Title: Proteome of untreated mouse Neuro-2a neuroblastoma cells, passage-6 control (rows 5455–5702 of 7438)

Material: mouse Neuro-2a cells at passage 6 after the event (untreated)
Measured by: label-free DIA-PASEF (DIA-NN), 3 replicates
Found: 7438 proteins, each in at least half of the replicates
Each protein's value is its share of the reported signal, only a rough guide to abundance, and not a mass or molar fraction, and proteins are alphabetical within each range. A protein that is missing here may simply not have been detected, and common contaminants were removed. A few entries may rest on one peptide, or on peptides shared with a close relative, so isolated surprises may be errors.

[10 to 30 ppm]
Symbol,Accession,Protein
1700017B05Rik,Q3TEI4,Uncharacterized protein C15orf39 homolog
2410002F23Rik,Q3TE80,RIKEN cDNA 2410002F23 gene
Aagab,Q8R2R3,Alpha- and gamma-adaptin-binding protein p34
Abca7,Q91V24,ATP-binding cassette sub-family A member 7
Abhd14b,Q8VCR7,Putative protein-lysine deacylase ABHD14B
Abi2,P62484,Abl interactor 2
Adam12,Q61824,Disintegrin and metalloproteinase domain-containing protein 12
Aebp1,Q640N1,Adipocyte enhancer-binding protein 1
Agap3/Agap1,Q8VHH5,"Arf-GAP with GTPase, ANK repeat and PH domain-containing protein 3"
Aida,Q8C4Q6,"Axin interactor, dorsalization-associated protein"
Aim2,Q91VJ1,Interferon-inducible protein AIM2
Aldh7a1,Q9DBF1,Alpha-aminoadipic semialdehyde dehydrogenase
Ankfy1,Q810B6,Rabankyrin-5
Ankmy2,Q3TPE9,Ankyrin repeat and MYND domain-containing protein 2
Arhgap12,Q8C0D4,Rho GTPase-activating protein 12
Arl14ep,Q8BIX3,ARL14 effector protein
Armcx2,Q6A058,Armadillo repeat-containing X-linked protein 2
Armt1,A6H630,Damage-control phosphatase ARMT1
Ascc1,Q9D8Z1,Activating signal cointegrator 1 complex subunit 1
Atf3,Q60765,Cyclic AMP-dependent transcription factor ATF-3
B4galt7,Q8R087,"Beta-1,4-galactosyltransferase 7"
Bloc1s4,Q8VED2,Biogenesis of lysosome-related organelles complex 1 subunit 4
Bok,O35425,Bcl-2-related ovarian killer protein
Borcs5,Q9D920,BLOC-1-related complex subunit 5
Brap,Q99MP8,BRCA1-associated protein
Brd9,Q3UQU0,Bromodomain-containing protein 9
Brwd1,Q921C3,Bromodomain and WD repeat-containing protein 1
Btaf1,E9QAE3,B-TFIID TATA-box-binding protein-associated factor 1
Camsap1,A2AHC3,Calmodulin-regulated spectrin-associated protein 1
Camsap2,Q8C1B1,Calmodulin-regulated spectrin-associated protein 2
Cdkn2a,Q64364,Tumor suppressor ARF
Cdt1,Q8R4E9,DNA replication factor Cdt1
Cep192,E9Q4Y4,Centrosomal protein 192
Cep41,Q99NF3,Centrosomal protein of 41 kDa
Cep97,Q9CZ62,Centrosomal protein of 97 kDa
Ciao3,Q7TMW6,Cytosolic iron-sulfur assembly component 3
Clcn7,O70496,H(+)/Cl(-) exchange transporter 7
Cln5,Q3UMW8,Bis(monoacylglycero)phosphate synthase CLN5
Clp1,Q99LI9,Polyribonucleotide 5'-hydroxyl-kinase Clp1
Clvs1,Q9D4C9,Clavesin-1
Cmip,Q9D486,C-Maf-inducing protein
Coa6,Q8BGD8,Cytochrome c oxidase assembly factor 6 homolog
Commd1,Q8K4M5,COMM domain-containing protein 1
Commd5,Q8R395,COMM domain-containing protein 5
Cpped1,Q8BFS6,Serine/threonine-protein phosphatase CPPED1
Crls1,Q80ZM8,Cardiolipin synthase (CMP-forming)
Cuedc1,Q8R3V6,CUE domain-containing protein 1
Cyb561d2,Q9WUE3,Transmembrane reductase CYB561D2
Czib,Q8BHG2,CXXC motif containing zinc binding protein
Dclk2,Q6PGN3,Serine/threonine-protein kinase DCLK2
Ddx59,Q9DBN9,Probable ATP-dependent RNA helicase DDX59
Dennd2a,Q8C4S8,DENN domain-containing protein 2A
Dnaaf10,Q8BGF3,Dynein axonemal assembly factor 10
Dnajc25,A2ALW5,DnaJ homolog subfamily C member 25
Dock11,A2AF47,Dedicator of cytokinesis protein 11
Dock6,Q8VDR9,Dedicator of cytokinesis protein 6
Dus3l,A0A0R4IZY9,tRNA-dihydrouridine(47) synthase
Echdc2,Q3TLP5,"Enoyl-CoA hydratase domain-containing protein 2, mitochondrial"
Echdc3,Q9D7J9,"Enoyl-CoA hydratase domain-containing protein 3, mitochondrial"
Eif1ad,Q3THJ3,Probable RNA-binding protein EIF1AD
Endog,O08600,"Endonuclease G, mitochondrial"
Entpd5,Q9WUZ9,Ectonucleoside triphosphate diphosphohydrolase 5
Eri3,Q8C460,ERI1 exoribonuclease 3
Ern1,Q9EQY0,Serine/threonine-protein kinase/endoribonuclease IRE1
Etfrf1,Q91V16,Electron transfer flavoprotein regulatory factor 1
Evl,P70429,Ena/VASP-like protein
Fabp3,P11404,"Fatty acid-binding protein, heart"
Fam120c,Q8C3F2,Constitutive coactivator of PPAR-gamma-like protein 2
Fam8a1,Q3URQ4,"Family with sequence similarity 8, member A1"
Fbxo42,Q6PDJ6,F-box only protein 42
Fbxo5,Q7TSG3,F-box only protein 5
Fkbp14,P59024,Peptidyl-prolyl cis-trans isomerase FKBP14
Fzd7,Q61090,Frizzled-7
Gata3,P23772,Trans-acting T-cell-specific transcription factor GATA-3
Gcdh,Q60759,"Glutaryl-CoA dehydrogenase, mitochondrial"
Gemin4,Q6P6L6,Gem (Nuclear organelle) associated protein 4
Gltp,Q9JL62,Glycolipid transfer protein
Gm14295,A2BFG5,Predicted gene 14391
Gm16405,A6X8J1,Predicted gene 16405
Gm2a,Q60648,Ganglioside GM2 activator
Gnaz,O70443,Guanine nucleotide-binding protein G(z) subunit alpha
Gon4l,Q9DB00,GON-4-like protein
Gpam,Q61586,"Glycerol-3-phosphate acyltransferase 1, mitochondrial"
Gtf2h4,O70422,General transcription factor IIH subunit 4
Hlcs,Q920N2,Biotin--protein ligase
Hmces,Q8R1M0,Abasic site processing protein HMCES
Hoxa5/Hoxa6/Hoxa7/…,P09021,Homeobox protein Hox-A5
Hspa4,Q3U2G2,Heat shock 70 kDa protein 4
Idua,P48441,Alpha-L-iduronidase
Ifi35,Q9D8C4,Interferon-induced 35 kDa protein homolog
Ift140,E9PY46,Intraflagellar transport protein 140 homolog
Il6st,Q00560,Interleukin-6 receptor subunit beta
Iqcb1,Q8BP00,IQ calmodulin-binding motif-containing protein 1
Isl1,P61372,Insulin gene enhancer protein ISL-1
Jmjd6,Q9ERI5,Bifunctional arginine demethylase and lysyl-hydroxylase JMJD6
Jph3,Q9ET77,Junctophilin-3
Kansl3,A2RSY1,KAT8 regulatory NSL complex subunit 3
Kat6a,Q8BZ21,Histone acetyltransferase KAT6A
Katnal2,Q9D3R6,Katanin p60 ATPase-containing subunit A-like 2
Kctd18,E9PYP3,Potassium channel tetramerisation domain-containing 18
Kdm2b,Q6P1G2,Lysine-specific demethylase 2B
Kdm3a,Q6PCM1,Lysine-specific demethylase 3A
Kdm5c,P41230,Lysine-specific demethylase 5C
Kdm6a,O70546,Lysine-specific demethylase 6A
Kifc3,O35231,Kinesin-like protein KIFC3
Klf3,Q60980,Krueppel-like factor 3
Klhl7,Q8BUL5,Kelch-like protein 7
Kmt2b,O08550,Histone-lysine N-methyltransferase 2B
Limd1,Q9QXD8,LIM domain-containing protein 1
Magi1,Q6RHR9,"Membrane-associated guanylate kinase, WW and PDZ domain-containing protein 1"
Map2k7,Q8CE90,Dual specificity mitogen-activated protein kinase kinase 7
Mcam,Q8R2Y2,Cell surface glycoprotein MUC18
Mcur1,Q9CXD6,Mitochondrial calcium uniporter regulator 1
Med25,Q8VCB2,Mediator of RNA polymerase II transcription subunit 25
Med26,Q7TN02,Mediator of RNA polymerase II transcription subunit 26
Med31,Q9CXU1,Mediator of RNA polymerase II transcription subunit 31
Med4,Q9CQA5,Mediator of RNA polymerase II transcription subunit 4
Mettl13,Q91YR5,eEF1A lysine and N-terminal methyltransferase
Mib1,Q80SY4,E3 ubiquitin-protein ligase MIB1
Mlh1,Q9JK91,DNA mismatch repair protein Mlh1
Mrpl20,Q9CQL4,Large ribosomal subunit protein bL20m
Mterf4,Q8BVN4,"Transcription termination factor 4, mitochondrial"
Mtmr9,Q9Z2D0,Myotubularin-related protein 9
Myo7a,P97479,Unconventional myosin-VIIa
Myorg,Q69ZQ1,Myogenesis-regulating glycosidase
Naa30,Q8CES0,N-alpha-acetyltransferase 30
Naa35,Q6PHQ8,"N-alpha-acetyltransferase 35, NatC auxiliary subunit"
Naaa,Q9D7V9,N-acylethanolamine-hydrolyzing acid amidase
Nacc1,Q7TSZ8,Nucleus accumbens-associated protein 1
Ncdn,Q9Z0E0,Neurochondrin
Ndrg2,Q9QYG0,Protein NDRG2
Necap2,Q9D1J1,Adaptin ear-binding coat-associated protein 2
Nfkb1,P25799,Nuclear factor NF-kappa-B p105 subunit
Nfkbil1,O88995,NF-kappa-B inhibitor-like protein 1
Nfkbiz,Q9EST8,NF-kappa-B inhibitor zeta
Nfx1,B1AY10,Transcriptional repressor NF-X1
Npat,Q8BMA5,Protein NPAT
Npdc1,Q64322,Neural proliferation differentiation and control protein 1
Nsg1,Q62092,Neuronal vesicle trafficking-associated protein 1
Osbpl10/Osbpl11,S4R1M9,Oxysterol-binding protein-related protein 10
Osbpl6,Q8BXR9,Oxysterol-binding protein-related protein 6
Otud3,B1AZ99,OTU domain-containing protein 3
Oxnad1,Q8VE38,Oxidoreductase NAD-binding domain-containing protein 1
P4htm,Q8BG58,Transmembrane prolyl 4-hydroxylase
Parg,O88622,Poly(ADP-ribose) glycohydrolase
Parp8,Q3UD82,Protein mono-ADP-ribosyltransferase PARP8
Pbx2,O35984,Pre-B-cell leukemia transcription factor 2
Pbx3,O35317,Pre-B-cell leukemia transcription factor 3
Pcdhga3,Q91XY5,Protocadherin gamma A3
Pde6d,O55057,"Retinal rod rhodopsin-sensitive cGMP 3',5'-cyclic phosphodiesterase subunit delta"
Pdrg1,P59048,p53 and DNA damage-regulated protein 1
Peg10,Q7TN75,Retrotransposon-derived protein PEG10
Pgm2l1,Q8CAA7,"Glucose 1,6-bisphosphate synthase"
Phactr2,B1AVN9,Phosphatase and actin regulator
Pign,Q9R1S3,GPI ethanolamine phosphate transferase 1
Pigu,Q8K358,GPI-anchor transamidase component PIGU
Pknox1/Pknox2,O70477,Homeobox protein PKNOX1
Pla2g6,P97819,85/88 kDa calcium-independent phospholipase A2
Plxna3,P70208,Plexin-A3
Pnpla7,A2AJ88,Patatin-like phospholipase domain-containing protein 7
Pomk,Q3TUA9,Protein O-mannose kinase
Pomt1,Q8R2R1,Protein O-mannosyl-transferase 1
Ppox,P51175,Protoporphyrinogen oxidase
Ppp2r5c,Q60996,Serine/threonine-protein phosphatase 2A 56 kDa regulatory subunit gamma isoform
Pptc7,Q6NVE9,Protein phosphatase PTC7 homolog
Prmt7,Q922X9,Protein arginine N-methyltransferase 7
Prpf18,Q8BM39,Pre-mRNA-splicing factor 18
Prr14,Q7TPN9,Proline-rich protein 14
Ptp4a2,O70274,Protein tyrosine phosphatase type IVA 2
Pus10,Q9D3U0,tRNA pseudouridine synthase Pus10
Pyroxd2,Q3U4I7,Pyridine nucleotide-disulfide oxidoreductase domain-containing protein 2
Qtrt1,Q9JMA2,Queuine tRNA-ribosyltransferase catalytic subunit 1
Rab3gap2,Q8BMG7,Rab3 GTPase-activating protein non-catalytic subunit
Rabif,Q91X96,Guanine nucleotide exchange factor MSS4
Ralbp1,Q62172,RalA-binding protein 1
Ranbp9,P69566,Ran-binding protein 9
Rbm15b,Q6PHZ5,Putative RNA-binding protein 15B
Recql4,Q75NR7,ATP-dependent DNA helicase Q4
Reps2,Q80XA6,RalBP1-associated Eps domain-containing protein 2
Rfx3/Rfx2,P48381,Transcription factor RFX3
Riok3,Q9DBU3,Serine/threonine-protein kinase RIO3
Ripk1,Q60855,Receptor-interacting serine/threonine-protein kinase 1
Rlf,A2A7F4,Rearranged L-myc fusion sequence
Rpl22l1,Q9D7S7,Ribosomal protein eL22-like 1
Rsbn1,Q80T69,Lysine-specific demethylase 9
Rundc3b,Q6PDC0,RUN domain-containing protein 3B
Sapcd2,Q9D818,Suppressor APC domain-containing protein 2
Scnm1,Q8K136,Sodium channel modifier 1
Scyl3,Q9DBQ7,Protein-associating with the carboxyl-terminal domain of ezrin
Selenot,P62342,Thioredoxin reductase-like selenoprotein T
Septin3,Q9Z1S5,Neuronal-specific septin-3
Sgsh,B1ATE0,Heparan N-sulfatase
Sipa1l3,G3X9J0,Signal-induced proliferation-associated 1-like protein 3
Sirt6,P59941,NAD-dependent protein deacylase sirtuin-6
Ska1,Q9CPV1,SKA complex subunit 1
Skt,A2AQ25,Sickle tail protein
Slc12a7,Q9WVL3,Solute carrier family 12 member 7
Slc39a4,Q78IQ7,Zinc transporter ZIP4
Smap2,Q7TN29,Stromal membrane-associated protein 2
Smtn,Q921U8,Smoothelin
Smyd2,Q8R5A0,N-lysine methyltransferase SMYD2
Snx25,E9Q1K0,Sorting nexin-25
Sos2/Sos1,Q02384,Son of sevenless homolog 2
Sptlc2,P97363,Serine palmitoyltransferase 2
Srxn1,Q9D975,Sulfiredoxin-1
St6galnac4,Q9R2B6,"Alpha-N-acetyl-neuraminyl-2,3-beta-galactosyl-1,3-N-acetyl-galactosaminide alpha-2,6-sialyltransferase"
St7/St7l,Q99M96,Suppressor of tumorigenicity 7 protein
Stat2,Q9WVL2,Signal transducer and activator of transcription 2
Stk25,Q9Z2W1,Serine/threonine-protein kinase 25
Supt20h,Q7TT00,Transcription factor SPT20 homolog
Svip,Q3UZP4,Small VCP/p97-interacting protein
Tab2,Q99K90,TGF-beta-activated kinase 1 and MAP3K7-binding protein 2
Taf1c,Q6PDZ2,TATA box-binding protein-associated factor RNA polymerase I subunit C
Taf2,Q8C176,Transcription initiation factor TFIID subunit 2
Tardbp,Q8BLD4,TAR DNA-binding protein 43
Tatdn1,Q6P8M1,Deoxyribonuclease TATDN1
Tcf7l1/Tcf7l2/Tcf7/…,Q9Z1J1,Transcription factor 7-like 1
Tdg,P56581,G/T mismatch-specific thymine DNA glycosylase
Tdp2,Q9JJX7,Tyrosyl-DNA phosphodiesterase 2
Them4,Q3UUI3,Acyl-coenzyme A thioesterase THEM4
Tlr3,Q99MB1,Toll-like receptor 3
Tm9sf1,Q9DBU0,Transmembrane 9 superfamily member 1
Tmcc1,Q69ZZ6,Transmembrane and coiled-coil domains protein 1
Tmem242,Q8VCR3,Transmembrane protein 242
Tnxb,O35452,Tenascin XB
Traip,Q8VIG6,E3 ubiquitin-protein ligase TRAIP
Trappc11,B2RXC1,Trafficking protein particle complex subunit 11
Trim27,Q62158,Zinc finger protein RFP
Trip4,Q9QXN3,Activating signal cointegrator 1
Ttc19,Q8CC21,"Tetratricopeptide repeat protein 19, mitochondrial"
Ttll7,A4Q9F0,Tubulin polyglutamylase TTLL7
Tubgcp5,Q8BKN5,Gamma-tubulin complex component 5
Tut1,Q8R3F9,Speckle targeted PIP5K1A-regulated poly(A) polymerase
Ugcg,O88693,Ceramide glucosyltransferase
Uros,P51163,Uroporphyrinogen-III synthase
Vps28,Q9D1C8,Vacuolar protein sorting-associated protein 28 homolog
Vps33b,P59016,Vacuolar protein sorting-associated protein 33B
Yes1,Q04736,Tyrosine-protein kinase Yes
Zbtb7a,O88939,Zinc finger and BTB domain-containing protein 7A
Zc3h3,Q8CHP0,Zinc finger CCCH domain-containing protein 3
Zhx2,Q8C0C0,Zinc fingers and homeoboxes protein 2
Zmym5,Q3U2E2,Zinc finger MYM-type protein 5
Znf235,Q61116,Zinc finger protein 235
Znf318,Q99PP2,Zinc finger protein 318
Znf32,Q80V23,Zinc finger protein 32
Znf511,Q6P0X2,Zinc finger protein 511
Znf629,Q6A085,Zinc finger protein 629
Znf668,Q8K2R5,Zinc finger protein 668